## Bacillus subtilis lipM – Octanoyltransferase LipM [P54511]

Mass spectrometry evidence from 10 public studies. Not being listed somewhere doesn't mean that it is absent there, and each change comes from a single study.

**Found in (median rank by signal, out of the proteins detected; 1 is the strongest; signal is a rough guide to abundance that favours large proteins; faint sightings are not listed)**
  cultured cells — rank 570 of 1700 (6 studies, 390 to 720)
  pellicle biofilm — rank 700 of 2500 (1 study)
  spores — rank 840 of 1500 (2 studies, 800 to 880)
  spores and germinating cells — rank 960 of 1500 (1 study)

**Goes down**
  30 min at 54 °C vs before heat shock, ymcA deletion [Bacillus subtilis cultures grown in LB medium at 37 °C]: 1.9× (n=3)
  60 min at 54 °C vs before heat shock, ymcA deletion [Bacillus subtilis cultures grown in LB medium at 37 °C]: 1.9× (n=3)